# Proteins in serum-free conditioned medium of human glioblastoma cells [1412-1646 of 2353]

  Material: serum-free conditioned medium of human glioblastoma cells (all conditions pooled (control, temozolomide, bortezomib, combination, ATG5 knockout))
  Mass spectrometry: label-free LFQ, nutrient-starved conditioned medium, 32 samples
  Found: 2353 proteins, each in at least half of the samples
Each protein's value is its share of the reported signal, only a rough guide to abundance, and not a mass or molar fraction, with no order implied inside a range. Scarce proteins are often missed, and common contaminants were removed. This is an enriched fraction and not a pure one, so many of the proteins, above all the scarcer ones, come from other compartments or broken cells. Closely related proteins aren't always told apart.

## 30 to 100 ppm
  AAR2 Protein AAR2 homolog
  AASDHPPT L-aminoadipate-semialdehyde dehydrogenase-phosphopantetheinyl transferase | known location: cytoplasm and cytosol
  ABI1 Abl interactor 1 | known location: cytoplasm and nucleus
  ACOT1 Acyl-coenzyme A thioesterase 1 | known location: cytoplasm and cytosol
  AKR7A2/AKR7L Aflatoxin B1 aldehyde reductase member 2 | known location: mitochondrion and Golgi
  ANLN Anillin | known location: nucleus and cytoplasm
  AP3B1 AP-3 complex subunit beta-1 | known location: cytoplasmic vesicle and clathrin-coated vesicle membrane
  ARL2BP ADP-ribosylation factor-like protein 2-binding protein | known location: cytoplasm and mitochondrion
  ARL6IP1 ADP-ribosylation factor-like protein 6-interacting protein 1 | known location: endomembrane system and endoplasmic reticulum
  ARPC5L Actin-related protein 2/3 complex subunit 5-like protein | known location: cytoplasm and cytoskeleton
  ASNS Asparagine synthetase [glutamine-hydrolyzing]
  ASPH Aspartyl/asparaginyl beta-hydroxylase | known location: endoplasmic reticulum and sarcoplasmic reticulum membrane
  ASS1 Argininosuccinate synthase | known location: cytoplasm and cytosol
  ATP6AP2 Renin receptor | known location: endoplasmic reticulum and lysosome
  ATP6V1G1 V-type proton ATPase subunit G 1 | known location: apical cell membrane
  CBS Cystathionine beta-synthase | known location: cytoplasm and nucleus
  CCAR2 Cell cycle and apoptosis regulator protein 2 | known location: nucleus and cytoplasm
  CD55 Complement decay-accelerating factor | known location: cell membrane and secreted
  CDK1 Cyclin-dependent kinase 1 | known location: nucleus and cytoplasm
  CFAP20 Cilia- and flagella-associated protein 20 | known location: nucleus and cytoplasm
  CHST14 Carbohydrate sulfotransferase 14 | known location: Golgi
  COPS7B COP9 signalosome complex subunit 7b | known location: cytoplasm and nucleus
  CRYZL1 Quinone oxidoreductase-like protein 1 | known location: early endosome
  CUTC Copper homeostasis protein cutC homolog | known location: cytoplasm and nucleus
  DCTD Deoxycytidylate deaminase
  DCTN4 Dynactin subunit 4 | known location: cytoplasm and cytoskeleton
  DDX5 Probable ATP-dependent RNA helicase DDX5 | known location: nucleus and nucleolus
  DTYMK Thymidylate kinase
  DUSP3 Dual specificity protein phosphatase 3 | known location: nucleus and cytoplasm
  EFNB1 Ephrin-B1 | known location: cell membrane and membrane raft
  EIF4A3 Eukaryotic initiation factor 4A-III | known location: nucleus and cytoplasm
  EPHB4 Ephrin type-B receptor 4 | known location: cell membrane
  FAF1 FAS-associated factor 1 | known location: nucleus
  FEN1 Flap endonuclease 1 | known location: nucleus and nucleolus
  FHL3 Four and a half LIM domains protein 3 | known location: nucleus and cytoplasm
  GEMIN5 Gem-associated protein 5 | known location: nucleus and nucleoplasm
  GFUS GDP-L-fucose synthase
  GINS4 DNA replication complex GINS protein SLD5 | known location: nucleus and chromosome
  GLA Alpha-galactosidase A | known location: lysosome
  GLS Glutaminase kidney isoform, mitochondrial | known location: mitochondrion and cytoplasm
  GTF2F1 General transcription factor IIF subunit 1 | known location: nucleus
  HMGB3 High mobility group protein B3 | known location: nucleus and chromosome
  IARS2 Isoleucine--tRNA ligase, mitochondrial | known location: mitochondrion
  IDH2 Isocitrate dehydrogenase [NADP], mitochondrial | known location: mitochondrion
  IDS Iduronate 2-sulfatase | known location: lysosome
  IGF2 Insulin-like growth factor 2 | known location: secreted
  INHBA Inhibin beta A chain | known location: secreted
  IST1 IST1 homolog | known location: cytoplasmic vesicle and cytoplasm
  LACTB2 Endoribonuclease LACTB2 | known location: mitochondrion
  LIF Leukemia inhibitory factor | known location: secreted
  LUC7L3 Luc7-like protein 3 | known location: nucleus
  LYPLA1 Acyl-protein thioesterase 1 | known location: cytoplasm and cell membrane
  LYPLA2 Acyl-protein thioesterase 2 | known location: cytoplasm
  MANBA Beta-mannosidase | known location: lysosome
  MCMBP Mini-chromosome maintenance complex-binding protein | known location: nucleus
  MMP1 Interstitial collagenase | known location: secreted and extracellular space
  NDRG3 Protein NDRG3
  NECAP2 Adaptin ear-binding coat-associated protein 2 | known location: cytoplasmic vesicle and clathrin-coated vesicle membrane
  NENF Neudesin | known location: secreted and extracellular space
  NEXN Nexilin | known location: cytoplasm and cytoskeleton
  NHERF1 Na(+)/H(+) exchange regulatory cofactor NHE-RF1 | known location: cytoplasm and apical cell membrane
  NOL3 Nucleolar protein 3 | known location: nucleus and nucleolus
  NOP58 Nucleolar protein 58 | known location: nucleus and nucleolus
  NRG1 Pro-neuregulin-1, membrane-bound isoform | known location: cell membrane and secreted
  NUDT16 U8 snoRNA-decapping enzyme | known location: nucleus and nucleoplasm
  OGA Protein O-GlcNAcase | known location: nucleus and cytoplasm
  OGFR Opioid growth factor receptor | known location: cytoplasm and nucleus
  PALM2AKAP2 PALM2-AKAP2 fusion protein | known location: apical cell membrane
  PARVB Beta-parvin | known location: cell junction and focal adhesion
  PCDHB16 Protocadherin beta-16 | known location: membrane
  PDCL3 Phosducin-like protein 3 | known location: cytoplasm and perinuclear region
  PDGFD Platelet-derived growth factor D | known location: secreted
  PFDN6 Prefoldin subunit 6
  PGF Placenta growth factor | known location: secreted
  PIR Pirin | known location: nucleus and cytoplasm
  PPIE Peptidyl-prolyl cis-trans isomerase E | known location: nucleus
  PPIL4 Peptidyl-prolyl cis-trans isomerase-like 4 | known location: nucleus
  PPM1B Protein phosphatase 1B | known location: cytoplasm and cytosol
  PPM1G Protein phosphatase 1G | known location: cytoplasm and membrane
  PPP2R5D Serine/threonine-protein phosphatase 2A 56 kDa regulatory subunit delta isoform | known location: cytoplasm and nucleus
  PPP5C Serine/threonine-protein phosphatase 5 | known location: nucleus and cytoplasm
  PREPL Prolyl endopeptidase-like | known location: cytoplasm and cytosol
  PSMD10 26S proteasome non-ATPase regulatory subunit 10 | known location: cytoplasm and nucleus
  PURA Transcriptional activator protein Pur-alpha | known location: nucleus
  PVR Poliovirus receptor | known location: cell membrane and secreted
  QNG1 Queuosine 5'-phosphate N-glycosylase/hydrolase
  RALY RNA-binding protein Raly | known location: nucleus
  RPL10 Large ribosomal subunit protein uL16 | known location: cytoplasm
  RPL24 Large ribosomal subunit protein eL24 | known location: cytoplasm
  SCFD1 Sec1 family domain-containing protein 1 | known location: cytoplasm and endoplasmic reticulum
  SDC2 Syndecan-2 | known location: membrane
  SEC24A Protein transport protein Sec24A | known location: cytoplasmic vesicle and copii-coated vesicle membrane
  SIL1 Nucleotide exchange factor SIL1 | known location: endoplasmic reticulum
  SRGN Serglycin | known location: cytoplasmic granule and cytolytic granule
  SRI Sorcin | known location: cytoplasm and sarcoplasmic reticulum membrane
  SRM Spermidine synthase
  SRP68 Signal recognition particle subunit SRP68 | known location: cytoplasm and nucleus
  SRRT Serrate RNA effector molecule homolog | known location: nucleus and nucleoplasm
  SRSF2 Serine/arginine-rich splicing factor 2 | known location: nucleus and nucleoplasm
  STUB1 E3 ubiquitin-protein ligase CHIP | known location: cytoplasm and nucleus
  SUPT6H Transcription elongation factor SPT6 | known location: nucleus
  SVEP1 Sushi, von Willebrand factor type A, EGF and pentraxin domain-containing protein 1 | known location: secreted and nucleus
  TBCD Tubulin-specific chaperone D | known location: cell junction and tight junction
  TCEAL3/TCEAL6 Transcription elongation factor A protein-like 3 | known location: nucleus
  THY1 Thy-1 membrane glycoprotein | known location: cell membrane
  TMA7 Translation machinery-associated protein 7
  TNPO2 Transportin-2 | known location: cytoplasm and nucleus
  TOR1B Torsin-1B | known location: endoplasmic reticulum and nucleus
  TP53I3 Quinone oxidoreductase PIG3
  TRIP6 Thyroid receptor-interacting protein 6 | known location: cytoplasm and cytoskeleton
  TTLL12 Tubulin--tyrosine ligase-like protein 12 | known location: cytoplasm and midbody
  TTN Titin | known location: cytoplasm and nucleus
  TUBB6 Tubulin beta-6 chain | known location: cytoplasm and cytoskeleton
  UBE2V2 Ubiquitin-conjugating enzyme E2 variant 2
  UBFD1 Ubiquitin domain-containing protein UBFD1
  UCHL5 Ubiquitin carboxyl-terminal hydrolase isozyme L5 | known location: cytoplasm and nucleus
  UFC1 Ubiquitin-fold modifier-conjugating enzyme 1
  UFM1 Ubiquitin-fold modifier 1 | known location: nucleus and cytoplasm
  UPF1 Regulator of nonsense transcripts 1 | known location: cytoplasm and p-body
  ZNF207 BUB3-interacting and GLEBS motif-containing protein ZNF207 | known location: nucleus and chromosome

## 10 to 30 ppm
  AAMP Angio-associated migratory cell protein | known location: cell membrane and cytoplasm
  ADA Adenosine deaminase | known location: cell membrane and cell junction
  ADAM12 Disintegrin and metalloproteinase domain-containing protein 12 | known location: cell membrane and secreted
  AGO2 Protein argonaute-2 | known location: cytoplasm and p-body
  ANP32E Acidic leucine-rich nuclear phosphoprotein 32 family member E | known location: cytoplasm and nucleus
  ARF4 ADP-ribosylation factor 4 | known location: Golgi and membrane
  ARSA Arylsulfatase A | known location: endoplasmic reticulum and lysosome
  ATG3 Ubiquitin-like-conjugating enzyme ATG3 | known location: cytoplasm
  ATP5IF1 ATPase inhibitor, mitochondrial | known location: mitochondrion
  B3GNT9 UDP-GlcNAc:betaGal beta-1,3-N-acetylglucosaminyltransferase 9 | known location: Golgi
  BCAM Basal cell adhesion molecule | known location: cell membrane
  CAMK2D Calcium/calmodulin-dependent protein kinase type II subunit delta | known location: cell membrane and sarcolemma
  CD63 CD63 antigen | known location: cell membrane and lysosome
  CFH Complement factor H | known location: secreted
  CHMP1A Charged multivesicular body protein 1a | known location: cytoplasm and endosome membrane
  CSRP2 Cysteine and glycine-rich protein 2 | known location: nucleus
  DCBLD1 Discoidin, CUB and LCCL domain-containing protein 1 | known location: membrane
  DPP7 Dipeptidyl peptidase 2 | known location: lysosome and cytoplasmic vesicle
  DRG1 Developmentally-regulated GTP-binding protein 1 | known location: nucleus and cytoplasm
  ECHDC1 Ethylmalonyl-CoA decarboxylase | known location: cytoplasm and cytosol
  ECHS1 Enoyl-CoA hydratase, mitochondrial | known location: mitochondrion
  EHBP1L1 EH domain-binding protein 1-like protein 1 | known location: endosome
  EHD4 EH domain-containing protein 4 | known location: early endosome membrane and recycling endosome membrane
  EXOSC9 Exosome complex component RRP45 | known location: cytoplasm and nucleus
  GALE UDP-glucose 4-epimerase
  GBA1 Lysosomal acid glucosylceramidase | known location: lysosome
  GCLC Glutamate--cysteine ligase catalytic subunit
  GFPT1 Glutamine--fructose-6-phosphate aminotransferase [isomerizing] 1
  GNB2 Guanine nucleotide-binding protein G(I)/G(S)/G(T) subunit beta-2 | known location: cytoplasm and perinuclear region
  GNPDA2 Glucosamine-6-phosphate deaminase 2 | known location: cytoplasm
  GOLGA4 Golgin subfamily A member 4 | known location: cytoplasm and Golgi
  GON7 EKC/KEOPS complex subunit GON7 | known location: nucleus
  GORASP2 Golgi reassembly-stacking protein 2 | known location: Golgi and endoplasmic reticulum
  GUSB Beta-glucuronidase | known location: lysosome
  HADH Hydroxyacyl-coenzyme A dehydrogenase, mitochondrial | known location: mitochondrion
  HYPK Huntingtin-interacting protein K | known location: nucleus and cytoplasm
  IFI35 Interferon-induced 35 kDa protein | known location: cytoplasm and nucleus
  IL1RAP Interleukin-1 receptor accessory protein | known location: cell membrane and secreted
  IL6ST Interleukin-6 receptor subunit beta | known location: cell membrane and secreted
  JAG1 Protein jagged-1 | known location: membrane and cell membrane
  KCTD5 BTB/POZ domain-containing protein KCTD5 | known location: cytoplasm and cytosol
  KIFBP KIF-binding protein | known location: cytoplasm and cytoskeleton
  KYAT3 Kynurenine--oxoglutarate transaminase 3
  LIN7C/LIN7A Protein lin-7 homolog C | known location: cell membrane and basolateral cell membrane
  LMAN1 Protein ERGIC-53 | known location: endoplasmic reticulum and Golgi
  LMO7 LIM domain only protein 7
  LNPEP Leucyl-cystinyl aminopeptidase | known location: cell membrane and secreted
  LSM1 U6 snRNA-associated Sm-like protein LSm1 | known location: cytoplasm and p-body
  LTBP2 Latent-transforming growth factor beta-binding protein 2 | known location: secreted and extracellular space
  LZIC Protein LZIC
  MACROH2A1 Core histone macro-H2A.1 | known location: nucleus and chromosome
  MAGED2 Melanoma-associated antigen D2
  MANEAL Glycoprotein endo-alpha-1,2-mannosidase-like protein | known location: Golgi
  MAP2K2 Dual specificity mitogen-activated protein kinase kinase 2 | known location: cytoplasm and membrane
  MCM2 DNA replication licensing factor MCM2 | known location: nucleus and chromosome
  ME2 NAD-dependent malic enzyme, mitochondrial | known location: mitochondrion
  MOB1A/MOB1B MOB kinase activator 1A
  MOB4 MOB-like protein phocein | known location: cytoplasm and perinuclear region
  MORF4L2 Mortality factor 4-like protein 2 | known location: nucleus
  NOP56 Nucleolar protein 56 | known location: nucleus and nucleolus
  NUDT9 ADP-ribose pyrophosphatase, mitochondrial | known location: mitochondrion
  NUP93 Nuclear pore complex protein Nup93 | known location: nucleus and nuclear pore complex
  PDE1C Dual specificity calcium/calmodulin-dependent 3',5'-cyclic nucleotide phosphodiesterase 1C | known location: lysosome
  PGRMC1 Membrane-associated progesterone receptor component 1 | known location: microsome membrane and smooth endoplasmic reticulum membrane
  PLAT Tissue-type plasminogen activator | known location: secreted and extracellular space
  PLRG1 Pleiotropic regulator 1 | known location: nucleus
  POLR2G DNA-directed RNA polymerase II subunit RPB7 | known location: nucleus
  PPIH Peptidyl-prolyl cis-trans isomerase H | known location: nucleus and cytoplasm
  PPP4C Serine/threonine-protein phosphatase 4 catalytic subunit | known location: cytoplasm and nucleus
  PPP6C Serine/threonine-protein phosphatase 6 catalytic subunit | known location: mitochondrion and cytoplasm
  PPP6R3 Serine/threonine-protein phosphatase 6 regulatory subunit 3 | known location: cytoplasm and nucleus
  PRPS1 Ribose-phosphate pyrophosphokinase 1
  PRRC1 Protein PRRC1 | known location: Golgi and cytoplasm
  PSIP1 PC4 and SFRS1-interacting protein | known location: nucleus
  PSPC1 Paraspeckle component 1 | known location: nucleus and nucleolus
  RAB5C Ras-related protein Rab-5C | known location: cell membrane and early endosome membrane
  RAB6A/RAB6B Ras-related protein Rab-6A | known location: Golgi and cytoplasmic vesicle
  RAI14 Ankycorbin | known location: cytoplasm and cytoskeleton
  RAPH1 Ras-associated and pleckstrin homology domains-containing protein 1 | known location: cell membrane and cell projection
  RBM12 RNA-binding protein 12 | known location: nucleus
  RBM39 RNA-binding protein 39 | known location: nucleus
  ROCK1 Rho-associated protein kinase 1 | known location: cytoplasm and cytoskeleton
  ROCK2 Rho-associated protein kinase 2 | known location: cytoplasm and cell membrane
  RPL14 Large ribosomal subunit protein eL14 | known location: cytoplasm
  RPL23A Large ribosomal subunit protein uL23 | known location: cytoplasm and nucleus
  RPL27A Large ribosomal subunit protein uL15 | known location: cytoplasm
  RPL9 Large ribosomal subunit protein uL6 | known location: cytoplasm
  RPS23 Small ribosomal subunit protein uS12 | known location: cytoplasm and cytosol
  RPS24 Small ribosomal subunit protein eS24 | known location: cytoplasm and nucleus
  RRM1 Ribonucleoside-diphosphate reductase large subunit | known location: cytoplasm
  RWDD1 RWD domain-containing protein 1
  SART1 U4/U6.U5 tri-snRNP-associated protein 1 | known location: nucleus
  SCG2 Secretogranin-2 | known location: secreted
  SEC14L2 SEC14-like protein 2 | known location: cytoplasm and nucleus
  SIAE Sialate O-acetylesterase | known location: lysosome and cytoplasm
  SMAP1 Stromal membrane-associated protein 1 | known location: cell membrane
  SMNDC1 Survival of motor neuron-related-splicing factor 30 | known location: nucleus and cajal body
  SPECC1L Cytospin-A | known location: cytoplasm and cytoskeleton
  SRC Proto-oncogene tyrosine-protein kinase Src | known location: cell membrane and mitochondrion
  SRSF3 Serine/arginine-rich splicing factor 3 | known location: nucleus and cytoplasm
  TJP1 Tight junction protein 1 | known location: cell membrane and cell junction
  TNFRSF21 Tumor necrosis factor receptor superfamily member 21 | known location: cell membrane
  TPMT Thiopurine S-methyltransferase | known location: cytoplasm
  TPX2 Targeting protein for Xklp2 | known location: nucleus and cytoplasm
  TRIM25 E3 ubiquitin/ISG15 ligase TRIM25 | known location: cytoplasm and stress granule
  U2AF1 Splicing factor U2AF 35 kDa subunit | known location: nucleus
  UBE2E1 Ubiquitin-conjugating enzyme E2 E1 | known location: nucleus
  UBE2G1 Ubiquitin-conjugating enzyme E2 G1
  UBE2S Ubiquitin-conjugating enzyme E2 S
  UBXN4 UBX domain-containing protein 4 | known location: endoplasmic reticulum and nucleus
  USP10 Ubiquitin carboxyl-terminal hydrolase 10 | known location: cytoplasm and nucleus
  UTRN Utrophin | known location: postsynaptic cell membrane and cytoplasm
  YBX3 Y-box-binding protein 3 | known location: cytoplasm and nucleus
  ZC3H15 Zinc finger CCCH domain-containing protein 15 | known location: cytoplasm and nucleus
  ZFR Zinc finger RNA-binding protein | known location: nucleus and cytoplasm